**alt, Alanine aminotransferase in Zea mays**

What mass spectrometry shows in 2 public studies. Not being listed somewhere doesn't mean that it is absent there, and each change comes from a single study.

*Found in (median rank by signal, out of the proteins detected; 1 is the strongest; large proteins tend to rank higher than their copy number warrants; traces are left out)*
* callus — no. 540 of 1400 (1 study)
* embryo — no. 750 of 1700 (1 study)
* root — no. 3600 of 5200 (1 study)

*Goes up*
* callus induced in culture from immature zygotic embryos of maize Tuxpeño VS-535 vs immature zygotic embryos of maize Tuxpeño VS-535 | callus induced from immature embryo (one month) vs immature embryo | 1.8× (n=3)
* callus induced in culture from mature zygotic embryos of maize Tuxpeño VS-535 vs mature zygotic embryos of maize Tuxpeño VS-535 | callus induced from mature embryo (one month) vs mature embryo | 1.9× (n=3)
* mature zygotic embryos of maize Tuxpeño VS-535 vs immature zygotic embryos of maize Tuxpeño VS-535 | mature embryo vs immature embryo | 1.7× (n=3)